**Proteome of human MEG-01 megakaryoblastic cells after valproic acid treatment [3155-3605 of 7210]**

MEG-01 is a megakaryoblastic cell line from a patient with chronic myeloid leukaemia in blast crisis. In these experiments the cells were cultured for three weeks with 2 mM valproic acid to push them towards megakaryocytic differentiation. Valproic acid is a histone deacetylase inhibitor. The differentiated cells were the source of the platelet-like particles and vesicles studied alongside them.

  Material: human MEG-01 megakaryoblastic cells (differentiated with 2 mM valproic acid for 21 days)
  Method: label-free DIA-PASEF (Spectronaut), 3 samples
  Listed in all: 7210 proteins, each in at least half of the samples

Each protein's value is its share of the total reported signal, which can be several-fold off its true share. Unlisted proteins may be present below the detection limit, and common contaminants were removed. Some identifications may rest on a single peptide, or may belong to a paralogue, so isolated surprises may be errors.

| gene | name | share (ppm) |
| --- | --- | --- |
| GNB1L | Guanine nucleotide-binding protein subunit beta-like protein 1 | 36 |
| SFXN2 | Sideroflexin-2 | 36 |
| POMGNT2 | Protein O-linked-mannose beta-1,4-N-acetylglucosaminyltransferase 2 | 36 |
| CWC25 | Pre-mRNA-splicing factor CWC25 homolog | 36 |
| PLXDC2 | Plexin domain-containing protein 2 | 36 |
| ACBD3 | Golgi resident protein GCP60 | 36 |
| HDHD5 | Haloacid dehalogenase-like hydrolase domain-containing 5 | 36 |
| ZC3H18 | Zinc finger CCCH domain-containing protein 18 | 36 |
| PHC2 | Polyhomeotic-like protein 2 | 36 |
| CMC2 | COX assembly mitochondrial protein 2 homolog | 36 |
| RALGAPA2 | Ral GTPase-activating protein subunit alpha-2 | 36 |
| TERF2IP | Telomeric repeat-binding factor 2-interacting protein 1 | 36 |
| SMARCE1 | SWI/SNF-related matrix-associated actin-dependent regulator of chromatin subfamily E member 1 | 36 |
| RAD50 | DNA repair protein RAD50 | 36 |
| PEX16 | Peroxisomal membrane protein PEX16 | 36 |
| FERMT2 | Fermitin family homolog 2 | 36 |
| CCDC22 | Coiled-coil domain-containing protein 22 | 36 |
| STXBP5 | Syntaxin-binding protein 5 | 36 |
| SEC11C | Signal peptidase complex catalytic subunit SEC11C | 36 |
| PDE5A | cGMP-specific 3',5'-cyclic phosphodiesterase | 36 |
| ELMOD2 | ELMO domain-containing protein 2 | 36 |
| TAOK3 | Serine/threonine-protein kinase TAO3 | 36 |
| CCDC9 | Coiled-coil domain-containing protein 9 | 36 |
| TRAPPC3 | Trafficking protein particle complex subunit 3 | 36 |
| CD63 | CD63 antigen | 36 |
| USE1 | Vesicle transport protein USE1 | 36 |
| MYO9B | Unconventional myosin-IXb | 36 |
| SLC25A44 | Solute carrier family 25 member 44 | 36 |
| ATPAF2 | ATP synthase mitochondrial F1 complex assembly factor 2 | 36 |
| EXOC6B | Exocyst complex component 6B | 36 |
| SLC25A46 | Mitochondrial outer membrane protein SLC25A46 | 36 |
| PPP3R1 | Calcineurin subunit B type 1 | 36 |
| CYTH1 | Cytohesin-1 | 36 |
| DYNLRB1 | Dynein light chain roadblock-type 1 | 36 |
| GLIPR2 | Golgi-associated plant pathogenesis-related protein 1 | 36 |
| DOCK6 | Dedicator of cytokinesis protein 6 | 36 |
| FIP1L1 | Pre-mRNA 3'-end-processing factor FIP1 | 36 |
| ITGA1 | Integrin alpha-1 | 36 |
| NKRF | NF-kappa-B-repressing factor | 35 |
| DCK | Deoxycytidine kinase | 35 |
| DOK1 | Docking protein 1 | 35 |
| UNC93B1 | Protein unc-93 homolog B1 | 35 |
| TGOLN2 | Trans-Golgi network integral membrane protein 2 | 35 |
| CRTC2 | CREB-regulated transcription coactivator 2 | 35 |
| LPCAT1 | Lysophosphatidylcholine acyltransferase 1 | 35 |
| CUTC | Copper homeostasis protein cutC homolog | 35 |
| STX10 | Syntaxin-10 | 35 |
| DCAF5 | DDB1- and CUL4-associated factor 5 | 35 |
| CYBC1 | Cytochrome b-245 chaperone 1 | 35 |
| COX5A | Cytochrome c oxidase subunit 5A, mitochondrial | 35 |
| VAC14 | Protein VAC14 homolog | 35 |
| SEPHS2 | Selenide, water dikinase 2 | 35 |
| PDP1 | [Pyruvate dehydrogenase [acetyl-transferring]]-phosphatase 1, mitochondrial | 35 |
| MLLT1 | Protein ENL | 35 |
| CPPED1 | Serine/threonine-protein phosphatase CPPED1 | 35 |
| RNF213 | E3 ubiquitin-protein ligase RNF213 | 35 |
| EMC4 | ER membrane protein complex subunit 4 | 35 |
| PITPNA | Phosphatidylinositol transfer protein alpha isoform | 35 |
| GNB4 | Guanine nucleotide-binding protein subunit beta-4 | 35 |
| PPP1R2 | Protein phosphatase inhibitor 2 | 35 |
| EXOSC3 | Exosome complex component RRP40 | 35 |
| COPG2 | Coatomer subunit gamma-2 | 35 |
| SEC24D | Protein transport protein Sec24D | 35 |
| CUL5 | Cullin-5 | 35 |
| LEMD3 | Inner nuclear membrane protein Man1 | 35 |
| INTS11 | Integrator complex subunit 11 | 35 |
| BAG3 | BAG family molecular chaperone regulator 3 | 35 |
| CLVS2 | Clavesin-2 | 35 |
| PLSCR1 | Phospholipid scramblase 1 | 35 |
| ENAH | Protein enabled homolog | 35 |
| RIPK1 | Receptor-interacting serine/threonine-protein kinase 1 | 35 |
| CERT1 | Ceramide transfer protein | 35 |
| MRM3 | rRNA methyltransferase 3, mitochondrial | 35 |
| SEC14L4 | SEC14-like protein 4 | 35 |
| TUBG1 | Tubulin gamma-1 chain | 35 |
| KIAA2013 | Uncharacterized protein KIAA2013 | 35 |
| CHSY1 | Chondroitin sulfate synthase 1 | 35 |
| HLTF | Helicase-like transcription factor | 35 |
| IRGQ | Immunity-related GTPase family Q protein | 35 |
| NTMT1 | N-terminal Xaa-Pro-Lys N-methyltransferase 1 | 35 |
| OPA3 | Optic atrophy 3 protein | 35 |
| RASA1 | Ras GTPase-activating protein 1 | 35 |
| ZMYM2 | Zinc finger MYM-type protein 2 | 35 |
| TOP1MT | DNA topoisomerase I, mitochondrial | 35 |
| STK11IP | Serine/threonine-protein kinase 11-interacting protein | 35 |
| GTF2H3 | General transcription factor IIH subunit 3 | 35 |
| PCBP3 | Poly(rC)-binding protein 3 | 35 |
| JMJD6 | Bifunctional arginine demethylase and lysyl-hydroxylase JMJD6 | 35 |
| WASH3P | Putative WAS protein family homolog 3 | 35 |
| NCBP2 | Nuclear cap-binding protein subunit 2 | 35 |
| FABP6 | Gastrotropin | 35 |
| CLCC1 | Chloride channel CLIC-like protein 1 | 35 |
| LHPP | Phospholysine phosphohistidine inorganic pyrophosphate phosphatase | 35 |
| DDX54 | ATP-dependent RNA helicase DDX54 | 35 |
| PIP4K2B | Phosphatidylinositol 5-phosphate 4-kinase type-2 beta | 35 |
| TBPL1 | TATA box-binding protein-like 1 | 34 |
| FBXL20 | F-box/LRR-repeat protein 20 | 34 |
| ZSCAN18 | Zinc finger and SCAN domain-containing protein 18 | 34 |
| ADSS2 | Adenylosuccinate synthetase isozyme 2 | 34 |
| HDDC3 | Guanosine-3',5'-bis(diphosphate) 3'-pyrophosphohydrolase MESH1 | 34 |
| VCPIP1 | Deubiquitinating protein VCPIP1 | 34 |
| TBK1 | Serine/threonine-protein kinase TBK1 | 34 |
| STRN4 | Striatin-4 | 34 |
| METTL13 | eEF1A lysine and N-terminal methyltransferase | 34 |
| HIRA | Protein HIRA | 34 |
| KIF1B | Kinesin-like protein KIF1B | 34 |
| GTPBP1 | GTP-binding protein 1 | 34 |
| MRPL24 | Large ribosomal subunit protein uL24m | 34 |
| BRD3 | Bromodomain-containing protein 3 | 34 |
| FN3KRP | Ketosamine-3-kinase | 34 |
| LEMD2 | LEM domain-containing protein 2 | 34 |
| ARMC10 | Armadillo repeat-containing protein 10 | 34 |
| TBCK | TBC domain-containing protein kinase-like protein | 34 |
| PSMG2 | Proteasome assembly chaperone 2 | 34 |
| PAK1 | Serine/threonine-protein kinase PAK 1 | 34 |
| CNST | Consortin | 34 |
| ALDH7A1 | Alpha-aminoadipic semialdehyde dehydrogenase | 34 |
| AKAP8L | A-kinase anchor protein 8-like | 34 |
| YY1 | Transcriptional repressor protein YY1 | 34 |
| VPS37B | Vacuolar protein sorting-associated protein 37B | 34 |
| PRKACB | cAMP-dependent protein kinase catalytic subunit beta | 34 |
| TLNRD1 | Talin rod domain-containing protein 1 | 34 |
| EED | Polycomb protein EED | 34 |
| NDRG2 | Protein NDRG2 | 34 |
| RBM4 | RNA-binding protein 4 | 34 |
| AIF1 | Allograft inflammatory factor 1 | 34 |
| ISY1 | Pre-mRNA-splicing factor ISY1 homolog | 34 |
| MCM3AP | Germinal-center associated nuclear protein | 34 |
| HDAC5 | Histone deacetylase 5 | 34 |
| FLI1 | Friend leukemia integration 1 transcription factor | 34 |
| PYM1 | Partner of Y14 and mago | 34 |
| SETD3 | Actin-histidine N-methyltransferase | 34 |
| VSIR | V-type immunoglobulin domain-containing suppressor of T-cell activation | 34 |
| CEP170 | Centrosomal protein of 170 kDa | 34 |
| HMG20A | High mobility group protein 20A | 34 |
| FTO | Alpha-ketoglutarate-dependent dioxygenase FTO | 34 |
| ITPR2 | Inositol 1,4,5-trisphosphate-gated calcium channel ITPR2 | 34 |
| THBD | Thrombomodulin | 34 |
| RAB29 | Ras-related protein Rab-7L1 | 34 |
| STK25 | Serine/threonine-protein kinase 25 | 34 |
| SDF4 | 45 kDa calcium-binding protein | 34 |
| NDUFAF5 | Arginine-hydroxylase NDUFAF5, mitochondrial | 34 |
| DGKA | Diacylglycerol kinase alpha | 34 |
| OARD1 | ADP-ribose glycohydrolase OARD1 | 34 |
| CDC42BPA | Serine/threonine-protein kinase MRCK alpha | 34 |
| SPTBN4 | Spectrin beta chain, non-erythrocytic 4 | 33 |
| HIKESHI | Protein Hikeshi | 33 |
| WTAP | Pre-mRNA-splicing regulator WTAP | 33 |
| ARFGEF1 | Brefeldin A-inhibited guanine nucleotide-exchange protein 1 | 33 |
| FCER1G | High affinity immunoglobulin epsilon receptor subunit gamma | 33 |
| DLG1 | Disks large homolog 1 | 33 |
| IMP4 | U3 small nucleolar ribonucleoprotein protein IMP4 | 33 |
| RAB18 | Ras-related protein Rab-18 | 33 |
| FXN | Frataxin, mitochondrial | 33 |
| PMVK | Phosphomevalonate kinase | 33 |
| RNF40 | E3 ubiquitin-protein ligase BRE1B | 33 |
| CHMP7 | Charged multivesicular body protein 7 | 33 |
| NBAS | NBAS subunit of NRZ tethering complex | 33 |
| THEM4 | Acyl-coenzyme A thioesterase THEM4 | 33 |
| DCAF7 | DDB1- and CUL4-associated factor 7 | 33 |
| DNAJB6 | DnaJ homolog subfamily B member 6 | 33 |
| DCTD | Deoxycytidylate deaminase | 33 |
| IFITM3 | Interferon-induced transmembrane protein 3 | 33 |
| LGALS3BP | Galectin-3-binding protein | 33 |
| AKR1B10 | Aldo-keto reductase family 1 member B10 | 33 |
| INTS6 | Integrator complex subunit 6 | 33 |
| FYTTD1 | UAP56-interacting factor | 33 |
| ISG20 | Interferon-stimulated gene 20 kDa protein | 33 |
| PIK3R4 | Phosphoinositide 3-kinase regulatory subunit 4 | 33 |
| GDF3 | Growth/differentiation factor 3 | 33 |
| TTC9C | Tetratricopeptide repeat protein 9C | 33 |
| SGTB | Small glutamine-rich tetratricopeptide repeat-containing protein beta | 33 |
| CDCA8 | Borealin | 33 |
| NMI | N-myc-interactor | 33 |
| INPP1 | Inositol polyphosphate 1-phosphatase | 33 |
| ZFPL1 | Zinc finger protein-like 1 | 33 |
| PELO | Protein pelota homolog | 33 |
| RBM33 | RNA-binding protein 33 | 33 |
| GNL2 | Nucleolar GTP-binding protein 2 | 33 |
| TRIM22 | E3 ubiquitin-protein ligase TRIM22 | 33 |
| AARSD1 | Alanyl-tRNA editing protein Aarsd1 | 33 |
| REEP4 | Receptor expression-enhancing protein 4 | 33 |
| FAM136A | Protein FAM136A | 33 |
| MYO18A | Unconventional myosin-XVIIIa | 33 |
| SNAPIN | SNARE-associated protein Snapin | 33 |
| IBA57 | Iron-sulfur cluster assembly factor IBA57, mitochondrial | 33 |
| CAMK2G | Calcium/calmodulin-dependent protein kinase type II subunit gamma | 33 |
| ANAPC7 | Anaphase-promoting complex subunit 7 | 33 |
| SRFBP1 | Serum response factor-binding protein 1 | 33 |
| NT5C3A | Cytosolic 5'-nucleotidase 3A | 33 |
| MICU2 | Calcium uptake protein 2, mitochondrial | 33 |
| EXOSC7 | Exosome complex component RRP42 | 33 |
| SRGAP2 | SLIT-ROBO Rho GTPase-activating protein 2 | 33 |
| MAK16 | Protein MAK16 homolog | 33 |
| DNTTIP1 | Deoxynucleotidyltransferase terminal-interacting protein 1 | 33 |
| SMAP1 | Stromal membrane-associated protein 1 | 33 |
| MRPL2 | Large ribosomal subunit protein uL2m | 33 |
| HMBS | Porphobilinogen deaminase | 33 |
| EEF1E1 | Eukaryotic translation elongation factor 1 epsilon-1 | 32 |
| GNG8 | Guanine nucleotide-binding protein G(I)/G(S)/G(O) subunit gamma-8 | 32 |
| DOHH | Deoxyhypusine hydroxylase | 32 |
| GIT1 | ARF GTPase-activating protein GIT1 | 32 |
| FYB1 | FYN-binding protein 1 | 32 |
| WASF2 | Actin-binding protein WASF2 | 32 |
| EML6 | Echinoderm microtubule-associated protein-like 6 | 32 |
| KDM3B | Lysine-specific demethylase 3B | 32 |
| CHCHD6 | MICOS complex subunit MIC25 | 32 |
| P4HA2 | Prolyl 4-hydroxylase subunit alpha-2 | 32 |
| ZFPM1 | Zinc finger protein ZFPM1 | 32 |
| RNF114 | E3 ubiquitin-protein ligase RNF114 | 32 |
| ETFRF1 | Electron transfer flavoprotein regulatory factor 1 | 32 |
| PLEKHO2 | Pleckstrin homology domain-containing family O member 2 | 32 |
| UBE2Z | Ubiquitin-conjugating enzyme E2 Z | 32 |
| GCC2 | GRIP and coiled-coil domain-containing protein 2 | 32 |
| HDHD2 | Haloacid dehalogenase-like hydrolase domain-containing protein 2 | 32 |
| NUMB | Protein numb homolog | 32 |
| ICAM5 | Intercellular adhesion molecule 5 | 32 |
| ARFGEF2 | Brefeldin A-inhibited guanine nucleotide-exchange protein 2 | 32 |
| SMDT1 | Essential MCU regulator, mitochondrial | 32 |
| KALRN | Kalirin | 32 |
| ZC3H11A | Zinc finger CCCH domain-containing protein 11A | 32 |
| RAB3GAP1 | Rab3 GTPase-activating protein catalytic subunit | 32 |
| PPP4R1 | Serine/threonine-protein phosphatase 4 regulatory subunit 1 | 32 |
| MRPL17 | Large ribosomal subunit protein bL17m | 32 |
| SQSTM1 | Sequestosome-1 | 32 |
| RRN3 | RNA polymerase I-specific transcription initiation factor RRN3 | 32 |
| JAM3 | Junctional adhesion molecule C | 32 |
| MGAT1 | Alpha-1,3-mannosyl-glycoprotein 2-beta-N-acetylglucosaminyltransferase | 32 |
| GTF3C1 | General transcription factor 3C polypeptide 1 | 32 |
| CWC27 | Spliceosome-associated protein CWC27 homolog | 32 |
| COQ3 | Ubiquinone biosynthesis O-methyltransferase, mitochondrial | 32 |
| CCDC90B | Coiled-coil domain-containing protein 90B, mitochondrial | 32 |
| ARMCX3 | Armadillo repeat-containing X-linked protein 3 | 32 |
| MRPL49 | Large ribosomal subunit protein mL49 | 32 |
| NELFCD | Negative elongation factor C/D | 32 |
| SCO2 | Protein SCO2 homolog, mitochondrial | 32 |
| PRKCD | Protein kinase C delta type | 32 |
| EPHX2 | Bifunctional epoxide hydrolase 2 | 32 |
| CLIC4 | Chloride intracellular channel protein 4 | 32 |
| SDE2 | Splicing regulator SDE2 | 32 |
| THUMPD1 | THUMP domain-containing protein 1 | 32 |
| ABHD12 | Lysophosphatidylserine lipase ABHD12 | 32 |
| MNAT1 | CDK-activating kinase assembly factor MAT1 | 32 |
| RBM3 | RNA-binding protein 3 | 32 |
| SEC24B | Protein transport protein Sec24B | 32 |
| FASTKD2 | FAST kinase domain-containing protein 2, mitochondrial | 32 |
| GCLC | Glutamate--cysteine ligase catalytic subunit | 32 |
| CRK | Adapter molecule crk | 32 |
| METTL3 | N(6)-adenosine-methyltransferase catalytic subunit METTL3 | 32 |
| YLPM1 | YLP motif-containing protein 1 | 32 |
| LRRFIP2 | Leucine-rich repeat flightless-interacting protein 2 | 32 |
| PLA2G4A | Cytosolic phospholipase A2 | 31 |
| APOBEC3G | DNA dC->dU-editing enzyme APOBEC-3G | 31 |
| AKR7L | Aflatoxin B1 aldehyde reductase member 4 | 31 |
| GLA | Alpha-galactosidase A | 31 |
| RNF181 | E3 ubiquitin-protein ligase RNF181 | 31 |
| CCNY | Cyclin-Y | 31 |
| RTN4RL2 | Reticulon-4 receptor-like 2 | 31 |
| GOLT1B | Vesicle transport protein GOT1B | 31 |
| LSM6 | U6 snRNA-associated Sm-like protein LSm6 | 31 |
| PEDS1 | Plasmanylethanolamine desaturase 1 | 31 |
| IRF2BP2 | Interferon regulatory factor 2-binding protein 2 | 31 |
| INAFM2 | Putative transmembrane protein INAFM2 | 31 |
| MRPL48 | Large ribosomal subunit protein mL48 | 31 |
| TRIP12 | E3 ubiquitin-protein ligase TRIP12 | 31 |
| NUFIP2 | FMR1-interacting protein NUFIP2 | 31 |
| IKZF1 | DNA-binding protein Ikaros | 31 |
| SLC25A33 | Solute carrier family 25 member 33 | 31 |
| LANCL3 | LanC-like protein 3 | 31 |
| GRK6 | G protein-coupled receptor kinase 6 | 31 |
| VPS11 | Vacuolar protein sorting-associated protein 11 homolog | 31 |
| YTHDF2 | YTH domain-containing family protein 2 | 31 |
| MBD1 | Methyl-CpG-binding domain protein 1 | 31 |
| UBR7 | Putative E3 ubiquitin-protein ligase UBR7 | 31 |
| MYLK | Myosin light chain kinase, smooth muscle | 31 |
| CHMP4A | Charged multivesicular body protein 4a | 31 |
| MED18 | Mediator of RNA polymerase II transcription subunit 18 | 31 |
| CFAP20 | Cilia- and flagella-associated protein 20 | 31 |
| ZMYM4 | Zinc finger MYM-type protein 4 | 31 |
| CLCN4 | H(+)/Cl(-) exchange transporter 4 | 31 |
| SLCO3A1 | Solute carrier organic anion transporter family member 3A1 | 31 |
| SLC37A4 | Glucose-6-phosphate exchanger SLC37A4 | 31 |
| SHFL | Shiftless antiviral inhibitor of ribosomal frameshifting protein | 31 |
| CCS | Copper chaperone for superoxide dismutase | 31 |
| TOR1AIP2 | Torsin-1A-interacting protein 2 | 31 |
| TMEM263 | Transmembrane protein 263 | 31 |
| STK3 | Serine/threonine-protein kinase 3 | 31 |
| MAPK9 | Mitogen-activated protein kinase 9 | 31 |
| TRABD | TraB domain-containing protein | 31 |
| TRAPPC1 | Trafficking protein particle complex subunit 1 | 31 |
| MTMR14 | Phosphatidylinositol-3,5-bisphosphate 3-phosphatase MTMR14 | 31 |
| DCAKD | Dephospho-CoA kinase domain-containing protein | 31 |
| ALG6 | Dolichyl pyrophosphate Man9GlcNAc2 alpha-1,3-glucosyltransferase | 31 |
| CD68 | Macrosialin | 31 |
| MARK3 | MAP/microtubule affinity-regulating kinase 3 | 31 |
| GLYR1 | Cytokine-like nuclear factor N-PAC | 31 |
| MBD2 | Methyl-CpG-binding domain protein 2 | 31 |
| ENY2 | Transcription and mRNA export factor ENY2 | 31 |
| CDS2 | Phosphatidate cytidylyltransferase 2 | 31 |
| RIGI | Antiviral innate immune response receptor RIG-I | 31 |
| GALNS | N-acetylgalactosamine-6-sulfatase | 31 |
| WDR48 | WD repeat-containing protein 48 | 31 |
| PIN4 | Peptidyl-prolyl cis-trans isomerase NIMA-interacting 4 | 31 |
| MROH1 | Maestro heat-like repeat-containing protein family member 1 | 31 |
| ZC3H4 | Zinc finger CCCH domain-containing protein 4 | 31 |
| UFC1 | Ubiquitin-fold modifier-conjugating enzyme 1 | 31 |
| UBE4B | Ubiquitin conjugation factor E4 B | 30 |
| COPS8 | COP9 signalosome complex subunit 8 | 30 |
| SRI | Sorcin | 30 |
| BCAP29 | B-cell receptor-associated protein 29 | 30 |
| KIF13B | Kinesin-like protein KIF13B | 30 |
| CLCN3 | H(+)/Cl(-) exchange transporter 3 | 30 |
| WDFY1 | WD repeat and FYVE domain-containing protein 1 | 30 |
| GAMT | Guanidinoacetate N-methyltransferase | 30 |
| ARID1A | AT-rich interactive domain-containing protein 1A | 30 |
| MTRF1L | Peptide chain release factor 1-like, mitochondrial | 30 |
| MINPP1 | Multiple inositol polyphosphate phosphatase 1 | 30 |
| CMIP | C-Maf-inducing protein | 30 |
| LY75 | Lymphocyte antigen 75 | 30 |
| SPTLC2 | Serine palmitoyltransferase 2 | 30 |
| HSPG2 | Basement membrane-specific heparan sulfate proteoglycan core protein | 30 |
| STEAP3 | Metalloreductase STEAP3 | 30 |
| NOL4L | Nucleolar protein 4-like | 30 |
| ATP6V1B1 | V-type proton ATPase subunit B, kidney isoform | 30 |
| RBFOX2 | RNA binding protein fox-1 homolog 2 | 30 |
| SUMF1 | Formylglycine-generating enzyme | 30 |
| POLD1 | DNA polymerase delta catalytic subunit | 30 |
| STRN3 | Striatin-3 | 30 |
| PPIE | Peptidyl-prolyl cis-trans isomerase E | 30 |
| GTF3C2 | General transcription factor 3C polypeptide 2 | 30 |
| CALD1 | Caldesmon | 30 |
| VPS18 | Vacuolar protein sorting-associated protein 18 homolog | 30 |
| NMD3 | 60S ribosomal export protein NMD3 | 30 |
| MRPS6 | Small ribosomal subunit protein bS6m | 30 |
| GET4 | Golgi to ER traffic protein 4 homolog | 30 |
| PRSS21 | Testisin | 30 |
| RGL2 | Ral guanine nucleotide dissociation stimulator-like 2 | 30 |
| OSBPL10 | Oxysterol-binding protein-related protein 10 | 30 |
| POLG2 | DNA polymerase subunit gamma-2 | 30 |
| NIT1 | Deaminated glutathione amidase | 30 |
| C19orf47 | Uncharacterized protein C19orf47 | 30 |
| DHRS3 | Short-chain dehydrogenase/reductase 3 | 30 |
| RPRD1A | Regulation of nuclear pre-mRNA domain-containing protein 1A | 30 |
| NCK2 | Cytoplasmic protein NCK2 | 30 |
| PPIL4 | Peptidyl-prolyl cis-trans isomerase-like 4 | 30 |
| LTV1 | Protein LTV1 homolog | 30 |
| SNTB2 | Beta-2-syntrophin | 30 |
| WDR37 | WD repeat-containing protein 37 | 30 |
| COA1 | Cytochrome c oxidase assembly factor 1 homolog | 30 |
| METTL16 | RNA N(6)-adenosine-methyltransferase METTL16 | 30 |
| MRPS21 | Small ribosomal subunit protein bS21m | 30 |
| PHF8 | Histone lysine demethylase PHF8 | 30 |
| NDUFB7 | NADH dehydrogenase [ubiquinone] 1 beta subcomplex subunit 7 | 30 |
| UFL1 | E3 UFM1-protein ligase 1 | 30 |
| DFFB | DNA fragmentation factor subunit beta | 30 |
| CD84 | SLAM family member 5 | 30 |
| CD2BP2 | CD2 antigen cytoplasmic tail-binding protein 2 | 30 |
| ACSS3 | Acyl-CoA synthetase short-chain family member 3, mitochondrial | 30 |
| GLDC | Glycine dehydrogenase (decarboxylating), mitochondrial | 30 |
| SBNO1 | Protein strawberry notch homolog 1 | 30 |
| NDUFAF7 | Protein arginine methyltransferase NDUFAF7, mitochondrial | 30 |
| MED1 | Mediator of RNA polymerase II transcription subunit 1 | 30 |
| PLGRKT | Plasminogen receptor (KT) | 30 |
| SNX5 | Sorting nexin-5 | 30 |
| TBL1XR1 | F-box-like/WD repeat-containing protein TBL1XR1 | 30 |
| PCNT | Pericentrin | 30 |
| GRWD1 | Glutamate-rich WD repeat-containing protein 1 | 30 |
| AQR | RNA helicase aquarius | 30 |
| P3H4 | Endoplasmic reticulum protein SC65 | 30 |
| PPAT | Amidophosphoribosyltransferase | 30 |
| PRXL2B | Prostamide/prostaglandin F synthase | 30 |
| THOC5 | THO complex subunit 5 | 30 |
| RPP40 | Ribonuclease P protein subunit p40 | 30 |
| TOLLIP | Toll-interacting protein | 29 |
| TRPV2 | Transient receptor potential cation channel subfamily V member 2 | 29 |
| DIP2A | Disco-interacting protein 2 homolog A | 29 |
| ADA | Adenosine deaminase | 29 |
| PRP4K | Serine/threonine-protein kinase PRP4 homolog | 29 |
| UTP11 | Probable U3 small nucleolar RNA-associated protein 11 | 29 |
| ASL | Argininosuccinate lyase | 29 |
| CNNM3 | Metal transporter CNNM3 | 29 |
| CCDC43 | Coiled-coil domain-containing protein 43 | 29 |
| AK6 | Adenylate kinase isoenzyme 6 | 29 |
| SUMF2 | Inactive C-alpha-formylglycine-generating enzyme 2 | 29 |
| RAP2B | Ras-related protein Rap-2b | 29 |
| BICD2 | Protein bicaudal D homolog 2 | 29 |
| ARHGEF7 | Rho guanine nucleotide exchange factor 7 | 29 |
| PGM1 | Phosphoglucomutase-1 | 29 |
| RAB11FIP5 | Rab11 family-interacting protein 5 | 29 |
| UBL4A | Ubiquitin-like protein 4A | 29 |
| ASDURF | ASNSD1 upstream open reading frame protein | 29 |
| PLSCR3 | Phospholipid scramblase 3 | 29 |
| WDR6 | tRNA (34-2'-O)-methyltransferase regulator WDR6 | 29 |
| CMPK2 | UMP-CMP kinase 2, mitochondrial | 29 |
| SMARCA4 | SWI/SNF-related matrix-associated actin-dependent regulator of chromatin subfamily A member 4 | 29 |
| UQCC5 | Ubiquinol-cytochrome c reductase complex assembly factor 5 | 29 |
| CIAO2A | Cytosolic iron-sulfur assembly component 2A | 29 |
| SLC12A6 | Solute carrier family 12 member 6 | 29 |
| CNOT2 | CCR4-NOT transcription complex subunit 2 | 29 |
| SNX27 | Sorting nexin-27 | 29 |
| TLK1 | Serine/threonine-protein kinase tousled-like 1 | 29 |
| SLC16A10 | Monocarboxylate transporter 10 | 29 |
| GOLGA8O/GOLGA8N | Golgin subfamily A member 8O | 29 |
| CDC16 | Cell division cycle protein 16 homolog | 29 |
| SUPT6H | Transcription elongation factor SPT6 | 29 |
| FRMD8 | FERM domain-containing protein 8 | 29 |
| MTMR2 | Phosphatidylinositol-3,5-bisphosphate 3-phosphatase MTMR2 | 29 |
| TESC | Calcineurin B homologous protein 3 | 29 |
| MAN2A1 | Alpha-mannosidase 2 | 29 |
| HS2ST1 | Heparan sulfate 2-O-sulfotransferase 1 | 29 |
| TUBGCP3 | Gamma-tubulin complex component 3 | 29 |
| CASP8 | Caspase-8 | 29 |
| CTH | Cystathionine gamma-lyase | 29 |
| FAM91A1 | Protein FAM91A1 | 29 |
| MRPS14 | Small ribosomal subunit protein uS14m | 29 |
| ACSS2 | Acetyl-coenzyme A synthetase, cytoplasmic | 29 |
| PTPN12 | Tyrosine-protein phosphatase non-receptor type 12 | 29 |
| WARS2 | Tryptophan--tRNA ligase, mitochondrial | 29 |
| TMEM164 | Transmembrane protein 164 | 29 |
| RPE | Ribulose-phosphate 3-epimerase | 29 |
| SLK | STE20-like serine/threonine-protein kinase | 29 |
| RNPEPL1 | Aminopeptidase RNPEPL1 | 29 |
| YIPF6 | Protein YIPF6 | 29 |
| CLN5 | Bis(monoacylglycero)phosphate synthase CLN5 | 29 |
| ECE1 | Endothelin-converting enzyme 1 | 29 |
| TMA16 | Translation machinery-associated protein 16 | 29 |
| GSDMD | Gasdermin-D | 29 |
| ITSN1 | Intersectin-1 | 29 |
| C8orf82 | UPF0598 protein C8orf82 | 29 |
| MCM10 | Protein MCM10 homolog | 29 |
| LPIN1 | Phosphatidate phosphatase LPIN1 | 29 |
| SNRPC | U1 small nuclear ribonucleoprotein C | 29 |
| NF1 | Neurofibromin | 29 |
| CCDC88A | Girdin | 28 |
| SKIC2 | Superkiller complex protein 2 | 28 |
| ATP13A1 | Endoplasmic reticulum transmembrane helix translocase | 28 |
| PCTP | Phosphatidylcholine transfer protein | 28 |
| VTA1 | Vacuolar protein sorting-associated protein VTA1 homolog | 28 |
| PPP1R14B | Protein phosphatase 1 regulatory subunit 14B | 28 |
| TAB1 | TGF-beta-activated kinase 1 and MAP3K7-binding protein 1 | 28 |
| PTPN23 | Tyrosine-protein phosphatase non-receptor type 23 | 28 |
| DOCK7 | Dedicator of cytokinesis protein 7 | 28 |
| DHX38 | Pre-mRNA-splicing factor ATP-dependent RNA helicase PRP16 | 28 |
| TEX2 | Testis-expressed protein 2 | 28 |
| COL4A3 | Collagen alpha-3(IV) chain | 28 |
| GTF2H2C | General transcription factor IIH subunit 2-like protein | 28 |
| UST | Uronyl 2-sulfotransferase | 28 |
| FADS2 | Acyl-CoA 6-desaturase | 28 |
| SOCS2 | Suppressor of cytokine signaling 2 | 28 |
| GTF3C5 | General transcription factor 3C polypeptide 5 | 28 |
| EXOSC8 | Exosome complex component RRP43 | 28 |